Polar metabolites of female Ceratodon purpureus protonema (negative-ion LC-MS)

Six-day-old protonema of female Ceratodon purpureus, a moss with separate sexes, was grown under standard conditions, flash frozen and freeze-dried. The work was set up to look for sex differences in the small molecules these mosses produce. Here the female material was analysed by reversed-phase liquid chromatography–mass spectrometry in negative ion mode, which favours acidic and phosphorylated compounds.

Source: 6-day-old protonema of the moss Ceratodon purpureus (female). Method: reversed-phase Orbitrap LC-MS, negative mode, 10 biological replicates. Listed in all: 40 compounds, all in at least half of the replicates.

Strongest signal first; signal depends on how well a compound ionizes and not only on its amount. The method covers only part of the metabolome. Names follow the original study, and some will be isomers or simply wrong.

rank	compound
1	GABA
2	Aspartic acid
3	Glutamic acid
4	Glutamine
5	Serine
6	Glycerol 2-phosphate or Glycerol 3-phosphate
7	Disaccharide
8	Hexose
9	6-Phosphogluconic acid
10	Asparagine
11	Threonine or Homoserine
12	Hexose phosphate
13	Pentose
14	UDP
15	Glyceric acid
16	4-Guanidinobutanoic acid
17	Glyoxylic acid
18	Sarcosine or beta-Alanine
19	Glucuronic acid or Glucuronolactone or Galacturonic acid
20	Glycolic acid
21	Inosine
22	Tryptophan
23	Ribose 5-phosphate
24	Pentitol
25	Ethylmalonic acid
26	Hydroxyproline
27	Xanthine
28	5-Methylcytosine
29	3-Hydroxy-3-methylglutaric acid
30	4-Coumaric acid
31	4-Hydroxybenzoic acid
32	Dihydroxyacetone phosphate
33	4-Hydroxybenzaldehyde
34	2-Aminophenol
35	4-Hydroxyphenylglycine
36	N-Acetylaspartic acid
37	6-Deoxyhexose
38	Uric acid
39	Cytidine
40	Hypoxanthine

GABA, aspartate, glutamate and glutamine dominate, reflecting central nitrogen metabolism. Sugar phosphates such as 6-phosphogluconate, hexose phosphate, ribose 5-phosphate and dihydroxyacetone phosphate point to glycolysis and the pentose phosphate pathway, and glycolate, glyoxylate and glycerate are photorespiratory intermediates expected in green, photosynthesising tissue.